**EMC Endoplasmic Membrane protein Complex (Yeast EMC) homolog (emc-5) in Caenorhabditis elegans**

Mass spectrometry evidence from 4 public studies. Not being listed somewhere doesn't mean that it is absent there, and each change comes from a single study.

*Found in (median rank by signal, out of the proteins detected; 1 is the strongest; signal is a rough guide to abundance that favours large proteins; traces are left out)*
whole body	rank 1800 of 5100 (2 studies, 1500 to 2000)
whole animal	rank 4000 of 6000 (1 study)

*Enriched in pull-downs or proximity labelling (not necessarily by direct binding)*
ENDU-2::EGFP pull-down vs control pull-down, in anti-GFP immunoprecipitates from Caenorhabditis elegans animals: quantified only in ENDU-2 IP (n=2)